**Protein abundance in Escherichia coli HMS174(DE3) whole-cell lysate (1 to 252 of 1512)**

Whole-cell lysates of the E. coli K-12-derived expression host HMS174(DE3) were analysed by label-free shotgun proteomics after tryptic digestion. HMS174 is recA-deficient, and the DE3 prophage supplies T7 RNA polymerase for expressing recombinant genes from T7 promoters. Characterising the host proteome helps in tracking host cell protein impurities in recombinant products.

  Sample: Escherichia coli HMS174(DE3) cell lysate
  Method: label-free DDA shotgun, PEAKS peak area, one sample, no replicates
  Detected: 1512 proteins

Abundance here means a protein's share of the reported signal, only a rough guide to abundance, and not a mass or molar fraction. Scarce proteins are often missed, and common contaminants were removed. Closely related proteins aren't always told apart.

| rank | id | protein name | share (%) |
| --- | --- | --- | --- |
| 1 | CDY63662.1 | elongation factor Tu | 7.2 |
| 2 | CDY62379.1 | elongation factor Tu | 7.2 |
| 3 | CDY63801.1 | isocitrate lyase | 3.7 |
| 4 | CDY57446.1 | peptide ABC transporter-periplasmic binding protein subunit of oligopeptide ABC transporter | 2.9 |
| 5 | CDY57839.1 | aldehyde dehydrogenase A NAD-linked | 2.9 |
| 6 | CDY62486.1 | glycerol kinase | 2.8 |
| 7 | CDY57250.1 | isocitrate dehydrogenase | 1.9 |
| 8 | CDY63254.1 | dipeptide ABC transporter-periplasmic binding protein | 1.6 |
| 9 | CDY63660.1 | elongation factor G | 1.5 |
| 10 | CDY60191.1 | CysK subunit of cysteine synthase A and bifunctional CysEK cysteine biosynthesis complex | 1.3 |
| 11 | CDY54725.1 | bifunctional aconitate hydratase 2 and 2-methylisocitrate dehydratase | 1.2 |
| 12 | CDY62241.1 | malate dehydrogenase | 1.2 |
| 13 | CDY55956.1 | AhpC component subunit of alkylhydroperoxide reductase | 1.2 |
| 14 | CDY56194.1 | citrate synthase | 1.1 |
| 15 | CDY56221.1 | succinyl-CoA synthetase alpha subunit | 0.98 |
| 16 | CDY56215.1 | succinyl-CoA synthetase beta subunit | 0.97 |
| 17 | CDY58699.1 | glyceraldehyde 3-phosphate dehydrogenase-A complex | 0.96 |
| 18 | CDY54723.1 | E3 subunit of lipoamide dehydrogenase pyruvate dehydrogenase glycine cleavage system and 2-oxoglutarate dehydrogenase complex | 0.91 |
| 19 | CDY64073.1 | GroEL chaperone Hsp60 peptide-dependent ATPase heat shock protein subunit of GroEL-GroES chaperonin complex | 0.86 |
| 20 | CDY63704.1 | 50S ribosomal subunit protein L2 subunit of ribosome | 0.83 |
| 21 | CDY63929.1 | acetyl-CoA synthetase (AMP-forming) | 0.78 |
| 22 | CDY56205.1 | E1(0) component of 2-oxoglutarate dehydrogenase subunit of 2-oxoglutarate decarboxylase thiamin-requiring and 2-oxoglutarate dehydrogenase complex | 0.77 |
| 23 | CDY56202.1 | succinate dehydrogenase flavoprotein | 0.73 |
| 24 | CDY54461.1 | chaperone Hsp70 | 0.72 |
| 25 | CDY54424.1 | homoserine dehydrogenase / aspartate kinase | 0.67 |
| 26 | CDY62362.1 |  | 0.65 |
| 27 | CDY56406.1 | glutamine ABC transporter-periplasmic binding protein | 0.65 |
| 28 | CDY62361.1 |  | 0.65 |
| 29 | CDY62802.1 | acetohydroxy acid isomeroreductase | 0.64 |
| 30 | CDY56665.1 | 30S ribosomal subunit protein S1 subunit of ribosome | 0.64 |
| 31 | CDY63709.1 | 30S ribosomal subunit protein S3 subunit of ribosome | 0.57 |
| 32 | CDY54721.1 | E1p component of pyruvate dehydrogenase complex subunit of pyruvate dehydrogenase | 0.55 |
| 33 | CDY64189.1 | 50S ribosomal subunit protein L9 subunit of ribosome | 0.53 |
| 34 | CDY61371.1 | phosphoglycerate kinase | 0.52 |
| 35 | CDY57666.1 | lipid hydroperoxide peroxidase | 0.51 |
| 36 | CDY63528.1 | phosphoenolpyruvate carboxykinase (ATP) | 0.49 |
| 37 | CDY63729.1 | 30S ribosomal subunit protein S5 subunit of ribosome | 0.49 |
| 38 | CDY63800.1 | malate synthase A | 0.48 |
| 39 | CDY64142.1 | adenylosuccinate synthetase | 0.47 |
| 40 | CDY59472.1 | GatZ subunit of tagatose-1 6-bisphosphate aldolase 2 | 0.46 |
| 41 | CDY56210.1 | SucB subunit of dihydrolipoyltranssuccinylase and 2-oxoglutarate dehydrogenase complex | 0.44 |
| 42 | CDY61370.1 | fructose bisphosphate aldolase class II | 0.44 |
| 43 | CDY62372.1 | 50S ribosomal subunit protein L1 subunit of ribosome | 0.42 |
| 44 | CDY59473.1 | GatY subunit of tagatose-1 6-bisphosphate aldolase 2 | 0.42 |
| 45 | CDY62028.1 | polynucleotide phosphorylase subunit of degradosome | 0.42 |
| 46 | CDY61389.1 | transketolase I | 0.41 |
| 47 | CDY57564.1 | enoyl-[acyl-carrier-protein] reductase | 0.41 |
| 48 | CDY62891.1 | tryptophanase / L-cysteine desulfhydrase | 0.39 |
| 49 | CDY60193.1 |  | 0.39 |
| 50 | CDY63727.1 | 50S ribosomal subunit protein L6 subunit of ribosome | 0.39 |
| 51 | CDY60299.1 | malate dehydrogenase | 0.39 |
| 52 | CDY61033.1 | Eno subunit of enolase and degradosome | 0.38 |
| 53 | CDY62972.1 | IlvB subunit of acetolactate synthase / acetohydroxybutanoate synthase | 0.38 |
| 54 | CDY63234.1 | CspA DNA-binding transcriptional activator | 0.38 |
| 55 | CDY62846.1 | ATP synthase F[1] complex-beta subunit subunit of beta subunit complex and ATP synthase F1 complex | 0.37 |
| 56 | CDY62844.1 | ATP synthase F[1] complex-alpha subunit subunit of alpha subunit complex and ATP synthase F1 complex | 0.37 |
| 57 | CDY60528.1 | serine hydroxymethyltransferase | 0.35 |
| 58 | CDY63356.1 | universal stress global stress response regulator | 0.35 |
| 59 | CDY55495.1 | trigger factor | 0.35 |
| 60 | CDY60196.1 | Crr subunit of enzyme II [glc] trehalose PTS permease EIIBCMalX and N-acetylmuramic acid PTS permease | 0.35 |
| 61 | CDY58806.1 | stress protein member of the CspA family | 0.34 |
| 62 | CDY58508.1 | phosphoenolpyruvate synthetase | 0.34 |
| 63 | CDY63749.1 |  | 0.33 |
| 64 | CDY59593.1 | galactose ABC transporter-periplasmic binding protein | 0.33 |
| 65 | CDY54852.1 | protein chain elongation factor EF-Ts | 0.32 |
| 66 | CDY63748.1 | 30S ribosomal subunit protein S4 subunit of ribosome | 0.3 |
| 67 | CDY64072.1 | GroES chaperone binds to Hsp60 in pres. Mg-ATP suppressing its ATPase activity subunit of GroEL-GroES chaperonin complex | 0.3 |
| 68 | CDY57154.1 | apo-[acyl carrier protein] | 0.3 |
| 69 | CDY62373.1 | 50S ribosomal subunit protein L11 subunit of ribosome | 0.29 |
| 70 | CDY56061.1 | glutamate / aspartate ABC transporter-periplasmic binding protein subunit of GltIJKL glutamate ABC transporter | 0.29 |
| 71 | CDY63719.1 | 50S ribosomal subunit protein L5 subunit of ribosome | 0.28 |
| 72 | CDY63716.1 | 50S ribosomal subunit protein L24 subunit of ribosome | 0.28 |
| 73 | CDY54496.1 | isoleucyl-tRNA synthetase | 0.27 |
| 74 | CDY54430.1 | threonine synthase | 0.27 |
| 75 | CDY63697.1 | 50S ribosomal subunit protein L3 subunit of ribosome | 0.27 |
| 76 | CDY62327.1 | transcriptional dual regulator HU-alpha (HU-2) subunit of HU transcriptional dual regulator | 0.26 |
| 77 | CDY58278.1 | fumarase A | 0.25 |
| 78 | CDY63747.1 | 30S ribosomal subunit protein S11 subunit of ribosome | 0.25 |
| 79 | CDY59990.1 |  | 0.25 |
| 80 | CDY60657.1 | 50S ribosomal subunit protein L19 subunit of ribosome | 0.25 |
| 81 | CDY62040.1 | protein chain initiation factor IF2 | 0.25 |
| 82 | CDY58389.1 | superoxide dismutase (Fe) | 0.25 |
| 83 | CDY62604.1 | glutamine synthetase | 0.24 |
| 84 | CDY56792.1 | outer membrane protein 3a (II* | 0.24 |
| 85 | CDY54722.1 | AceF subunit of pyruvate dehydrogenase | 0.23 |
| 86 | CDY60418.1 | IMP dehydrogenase | 0.23 |
| 87 | CDY54848.1 | 30S ribosomal subunit protein S2 subunit of ribosome | 0.22 |
| 88 | CDY63695.1 | 30S ribosomal subunit protein S10 subunit of ribosome and NusB-NusE complex | 0.22 |
| 89 | CDY58891.1 | pyruvate kinase II | 0.22 |
| 90 | CDY62046.1 | argininosuccinate synthase | 0.22 |
| 91 | CDY62415.1 | phosphoenolpyruvate carboxylase | 0.22 |
| 92 | CDY60625.1 | ClpB chaperone | 0.21 |
| 93 | CDY56274.1 | 2 3-bisphosphoglycerate-dependent phosphoglycerate mutase subunit of phosphoglyceromutase 1 | 0.21 |
| 94 | CDY64183.1 | 30S ribosomal subunit protein S6 subunit of ribosome | 0.21 |
| 95 | CDY58923.1 | aspartyl-tRNA synthetase | 0.2 |
| 96 | CDY54437.1 | transaldolase B | 0.2 |
| 97 | CDY55999.1 | transcription antiterminator and regulator of RNA stability | 0.2 |
| 98 | CDY60662.1 | 30S ribosomal subunit protein S16 subunit of ribosome | 0.2 |
| 99 | CDY60478.1 | cysteine desulfurase | 0.2 |
| 100 | CDY56722.1 | aminopeptidase N | 0.19 |
| 101 | CDY56536.1 | arginine ABC transporter-periplasmic binding protein | 0.19 |
| 102 | CDY59308.1 | 6-phosphogluconate dehydrogenase (decarboxylating) | 0.19 |
| 103 | CDY58786.1 | ManX subunit of mannose PTS permease-ManX subunit and mannose PTS permease | 0.19 |
| 104 | CDY56203.1 | succinate dehydrogenase iron-sulfur protein | 0.18 |
| 105 | CDY59971.1 | lysine / arginine / ornithine ABC transporter-periplasmic binding protein subunit of lysine/arginine/ornithine ABC Transporter | 0.18 |
| 106 | CDY56781.1 | 3-hydroxydecanoyl-[acp] dehydrase | 0.18 |
| 107 | CDY60459.1 | aminopeptidase B | 0.18 |
| 108 | CDY62519.1 | superoxide dismutase (Mn) | 0.18 |
| 109 | CDY56718.1 | asparaginyl-tRNA synthetase | 0.17 |
| 110 | CDY57432.1 | H-NS DNA-binding transcriptional dual regulator | 0.17 |
| 111 | CDY63698.1 | 50S ribosomal subunit protein L4 subunit of ribosome | 0.17 |
| 112 | CDY60838.1 | alanyl-tRNA synthetase | 0.16 |
| 113 | CDY62230.1 | 50S ribosomal subunit protein L13 subunit of ribosome | 0.16 |
| 114 | CDY58658.1 | glutamate dehydrogenase | 0.16 |
| 115 | CDY55272.1 | LacI DNA-binding transcriptional repressor | 0.16 |
| 116 | CDY55732.1 | peptidyl-prolyl cis-trans isomerase B (rotamase B) | 0.16 |
| 117 | CDY62602.1 | protein possibly involved in ribosome structure or function | 0.16 |
| 118 | CDY63743.1 | 30S ribosomal subunit protein S13 subunit of ribosome | 0.15 |
| 119 | CDY60986.1 | sulfite reductase hemoprotein subunit | 0.15 |
| 120 | CDY62402.1 | pyridine nucleotide transhydrogenase | 0.15 |
| 121 | CDY62229.1 | 30S ribosomal subunit protein S9 subunit of ribosome | 0.15 |
| 122 | CDY58531.1 | phenylalanyl-tRNA synthetase beta-chain | 0.15 |
| 123 | CDY54621.1 | LeuC subunit of isopropylmalate isomerase | 0.15 |
| 124 | CDY55269.1 | beta-galactosidase | 0.15 |
| 125 | CDY63223.1 | glycyl-tRNA synthetase beta subunit | 0.15 |
| 126 | CDY64523.1 | phosphopentomutase | 0.14 |
| 127 | CDY62031.1 | 30S ribosomal subunit protein S15 subunit of ribosome | 0.14 |
| 128 | CDY55598.1 | molecular chaperone HSP90 family | 0.14 |
| 129 | CDY56713.1 | aspartate aminotransferase PLP-dependent | 0.14 |
| 130 | CDY58538.1 | 50S ribosomal subunit protein L20 subunit of ribosome | 0.14 |
| 131 | CDY54999.1 | peptidase D | 0.14 |
| 132 | CDY57358.1 | ribose-phosphate diphosphokinase | 0.14 |
| 133 | CDY63115.1 | SecB subunit of Sec Protein Secretion Complex | 0.14 |
| 134 | CDY58543.1 | threonyl-tRNA synthetase | 0.14 |
| 135 | CDY64526.1 | purine nucleoside phosphorylase deoD-type | 0.14 |
| 136 | CDY57329.1 | alanine racemase 2 PLP-binding | 0.14 |
| 137 | CDY63736.1 | 50S ribosomal subunit protein L15 subunit of ribosome | 0.13 |
| 138 | CDY56659.1 | 3-phosphoserine aminotransferase / phosphohydroxythreonine aminotransferase | 0.13 |
| 139 | CDY63649.1 | peptidyl-prolyl cis-trans isomerase | 0.13 |
| 140 | CDY59811.1 | glycerophosphoryl diester phosphodiesterase periplasmic | 0.13 |
| 141 | CDY55601.1 | adenylate kinase | 0.13 |
| 142 | CDY54841.1 | tetrahydrodipicolinate succinylase subunit | 0.13 |
| 143 | CDY61486.1 | malate synthase G | 0.13 |
| 144 | CDY63624.1 | CRP transcriptional dual regulator | 0.13 |
| 145 | CDY56620.1 | seryl-tRNA synthetase | 0.13 |
| 146 | CDY63728.1 | 50S ribosomal subunit protein L18 subunit of ribosome | 0.13 |
| 147 | CDY63755.1 | 50S ribosomal subunit protein L17 subunit of ribosome | 0.13 |
| 148 | CDY63094.1 | 2-amino-3-ketobutyrate CoA ligase | 0.12 |
| 149 | CDY60194.1 |  | 0.12 |
| 150 | CDY59903.1 | NADH:ubiquinone oxidoreductase chain G subunit of soluble NADH dehydrogenase fragment and NADH:ubiquinone oxidoreductase I | 0.12 |
| 151 | CDY62085.1 | 50S ribosomal subunit protein L21 subunit of ribosome | 0.12 |
| 152 | CDY63659.1 | 30S ribosomal subunit protein S7 subunit of ribosome | 0.12 |
| 153 | CDY55961.1 | AhpF component subunit of alkylhydroperoxide reductase | 0.12 |
| 154 | CDY59748.1 | outer membrane porin C | 0.11 |
| 155 | CDY56037.1 | leucyl-tRNA synthetase | 0.11 |
| 156 | CDY54965.1 | inhibitor of vertebrate C-type lysozyme | 0.11 |
| 157 | CDY60163.1 | glutamyl-tRNA synthetase | 0.11 |
| 158 | CDY58445.1 | pyruvate kinase I | 0.11 |
| 159 | CDY63707.1 | 50S ribosomal subunit protein L22 subunit of ribosome | 0.11 |
| 160 | CDY61344.1 | D-3-phosphoglycerate dehydrogenase / alpha-ketoglutarate reductase | 0.11 |
| 161 | CDY60447.1 | nucleoside diphosphate kinase | 0.11 |
| 162 | CDY56542.1 | arginine ABC transporter-uncharacterised subunit | 0.11 |
| 163 | CDY63616.1 | acetylornithine transaminase / N-succinyldiaminopimelate-aminotransferase | 0.11 |
| 164 | CDY54622.1 | 3-isopropylmalate dehydrogenase | 0.11 |
| 165 | CDY63830.1 | phosphoglucose isomerase | 0.11 |
| 166 | CDY59906.1 | NADH:ubiquinone oxidoreductase chain CD subunit of connecting fragment of NADH dehydrogenase I and NADH:ubiquinone oxidoreductase I | 0.11 |
| 167 | CDY64233.1 | inorganic pyrophosphatase | 0.11 |
| 168 | CDY57165.1 | PtsG subunit of enzyme II [glc] | 0.11 |
| 169 | CDY62650.1 |  | 0.11 |
| 170 | CDY60987.1 | sulfite reductase flavoprotein subunit subunit of sulfite reductase flavoprotein subunit complex | 0.1 |
| 171 | CDY62649.1 | proline dipeptidase | 0.1 |
| 172 | CDY56273.1 | 2-dehydro-3-deoxyphosphoheptonate aldolase | 0.1 |
| 173 | CDY57542.1 | aconitate hydratase 1 | 0.1 |
| 174 | CDY62041.1 | transcription termination/antitermination L factor | 0.1 |
| 175 | CDY58277.1 | fumarase C | 0.1 |
| 176 | CDY63492.1 | glycerol 3-phosphate dehydrogenase aerobic | 0.1 |
| 177 | CDY64284.1 | valyl-tRNA synthetase | 0.1 |
| 178 | CDY63476.1 | aspartate semialdehyde dehydrogenase | 0.099 |
| 179 | CDY58663.1 | selenide water dikinase | 0.099 |
| 180 | CDY59470.1 | GatA subunit of galactitol PTS permease | 0.098 |
| 181 | CDY58540.1 | protein chain initiation factor IF-3 | 0.097 |
| 182 | CDY62783.1 | transcription termination factor Rho monomer | 0.097 |
| 183 | CDY59786.1 | DNA gyrase subunit A | 0.097 |
| 184 | CDY57378.1 | 3-deoxy-D-manno-octulosonate 8-phosphate synthase | 0.097 |
| 185 | CDY57031.1 | periplasmic glucan (MDO) biosynthesis protein | 0.096 |
| 186 | CDY56666.1 | integration host factor (IHF) beta subunit subunit of IHF transcriptional dual regulator | 0.095 |
| 187 | CDY62686.1 | uridine phosphorylase | 0.094 |
| 188 | CDY54514.1 | CarB subunit of carbamoyl phosphate synthetase | 0.093 |
| 189 | CDY59941.1 | phosphate propionyltransferase / phosphate acetyltransferase | 0.093 |
| 190 | CDY59802.1 | ribonucleoside diphosphate reductase 1 alpha subunit subunit of B1 protein and GDP reductase [multifunctional] | 0.091 |
| 191 | CDY63714.1 | 30S ribosomal subunit protein S17 subunit of ribosome | 0.091 |
| 192 | CDY57286.1 | membrane ATPase of the MinC-MinD-MinE system that regulates septum placement | 0.091 |
| 193 | CDY56122.1 | phosphoglucomutase | 0.091 |
| 194 | CDY64261.1 | predicted enamine/imine deaminase subunit of YjgF homotrimer | 0.088 |
| 195 | CDY62500.1 | triose phosphate isomerase | 0.088 |
| 196 | CDY64546.1 |  | 0.087 |
| 197 | CDY54920.1 | prolyl-tRNA synthetase | 0.087 |
| 198 | CDY60417.1 | GMP synthetase | 0.087 |
| 199 | CDY63470.1 | GntR DNA-binding transcriptional repressor | 0.086 |
| 200 | CDY56606.1 | thioredoxin reductase | 0.083 |
| 201 | CDY61307.1 | folate-binding protein | 0.083 |
| 202 | CDY62792.1 | thioredoxin 1 | 0.083 |
| 203 | CDY60331.1 | phosphoribosylaminoimidazole-succinocarboxamide synthase | 0.082 |
| 204 | CDY62368.1 | 50S ribosomal subunit protein L10 subunit of 50S ribosomal protein complex L8 and ribosome | 0.082 |
| 205 | CDY62071.1 | transcription elongation factor GreA | 0.082 |
| 206 | CDY59970.1 | histidine ABC transporter-periplasmic binding protein | 0.081 |
| 207 | CDY64241.1 | fructose-1 6-bisphosphatase I | 0.081 |
| 208 | CDY60336.1 | dihydrodipicolinate synthase | 0.079 |
| 209 | CDY54875.1 | 3-hydroxy-acyl-[acyl-carrier-protein] dehydratase | 0.078 |
| 210 | CDY54425.1 | 4-hydroxythreonine kinase / homoserine kinase | 0.077 |
| 211 | CDY54624.1 | 2-isopropylmalate synthase | 0.077 |
| 212 | CDY54815.1 | glutamate-1-semialdehyde aminotransferase | 0.077 |
| 213 | CDY58344.1 | tyrosyl-tRNA synthetase | 0.076 |
| 214 | CDY62271.1 | MreB subunit of longitudinal peptidoglycan synthesis/chromosome segregation-directing complex | 0.076 |
| 215 | CDY57431.1 | UTP--glucose-1-phosphate uridylyltransferase | 0.075 |
| 216 | CDY63092.1 | ADP-L-glycero-D-mannoheptose-6-epimerase | 0.075 |
| 217 | CDY62225.1 | stringent starvation protein A | 0.075 |
| 218 | CDY57145.1 | malonyl-CoA-ACP transacylase | 0.074 |
| 219 | CDY56608.1 | Lrp transcriptional dual regulator | 0.073 |
| 220 | CDY61318.1 | glycine decarboxylase subunit of glycine cleavage system | 0.072 |
| 221 | CDY61288.1 | lysyl tRNA synthetase (LysRSs) constitutive subunit of lysyl-tRNA synthetase constitutive | 0.071 |
| 222 | CDY59817.1 | glycerol-3-phosphate dehydrogenase (anaerobic) large subunit subunit of glycerol-3-phosphate-dehydrogenase anaerobic | 0.07 |
| 223 | CDY56101.1 | glutaminyl-tRNA synthetase | 0.07 |
| 224 | CDY57121.1 | RNase E subunit of ribonuclease E and degradosome | 0.069 |
| 225 | CDY62809.1 | dihydroxy acid dehydratase | 0.069 |
| 226 | CDY63713.1 | 50S ribosomal subunit protein L29 subunit of ribosome | 0.069 |
| 227 | CDY59519.1 | methionyl-tRNA synthetase | 0.069 |
| 228 | CDY58885.1 | glucose 6-phosphate-1-dehydrogenase | 0.069 |
| 229 | CDY62447.1 | hydroperoxidase I | 0.068 |
| 230 | CDY64068.1 | aspartate ammonia-lyase | 0.068 |
| 231 | CDY55507.1 | transcriptional dual regulator HU-beta NS1 (HU-1) subunit of HU transcriptional dual regulator | 0.068 |
| 232 | CDY63715.1 | 50S ribosomal subunit protein L14 subunit of ribosome | 0.068 |
| 233 | CDY57620.1 | thiosulfate sulfurtransferase | 0.067 |
| 234 | CDY55487.1 | cytochrome bo terminal oxidase subunit II | 0.067 |
| 235 | CDY55502.1 | DNA-binding ATP-dependent protease La | 0.067 |
| 236 | CDY63511.1 | iron-sulfur cluster scaffold protein | 0.066 |
| 237 | CDY58698.1 | methionine sulfoxide reductase B | 0.066 |
| 238 | CDY62651.1 | 3-ketoacyl-CoA thiolase subunit of fatty acid oxidation complex beta component and fatty acid oxidation complex | 0.066 |
| 239 | CDY58873.1 | multifunctional 2-keto-3-deoxygluconate 6-phosphate aldolase and 2-keto-4-hydroxyglutarate aldolase and oxaloacetate decarboxylase | 0.065 |
| 240 | CDY62973.1 | IlvN subunit of acetolactate synthase / acetohydroxybutanoate synthase | 0.064 |
| 241 | CDY63710.1 | 50S ribosomal subunit protein L16 subunit of ribosome | 0.064 |
| 242 | CDY62810.1 | branched-chain amino-acid aminotransferase | 0.062 |
| 243 | CDY64144.1 |  | 0.061 |
| 244 | CDY57150.1 | 3-oxo-acyl-[acyl-carrier-protein] reductase | 0.061 |
| 245 | CDY54892.1 | acetyl-CoA carboxyltransferase alpha subunit subunit of acetyl-CoA carboxylase | 0.061 |
| 246 | CDY61323.1 | aminomethyltransferase subunit of glycine cleavage system | 0.061 |
| 247 | CDY60545.1 | phosphoribosylformylglycinamide synthetase | 0.06 |
| 248 | CDY63657.1 | 30S ribosomal subunit protein S12 subunit of ribosome | 0.06 |
| 249 | CDY57443.1 | acetaldehyde dehydrogenase [multifunctional] | 0.059 |
| 250 | CDY61557.1 | NADP-dependent dehydrogenase | 0.059 |
| 251 | CDY61345.1 | ribose-5-phosphate isomerase A | 0.059 |
| 252 | CDY58008.1 | osmotically inducible peroxidase OsmC | 0.058 |

Besides EF-Tu, the top ranks include isocitrate lyase and malate synthase A of the glyoxylate shunt, together with acetyl-CoA synthetase and PEP carboxykinase. This pattern points to acetate-consuming, gluconeogenic metabolism of the kind seen after exponential growth. Periplasmic binding proteins of peptide, dipeptide and glutamine ABC transporters are also highly ranked, and some entries carry no functional annotation.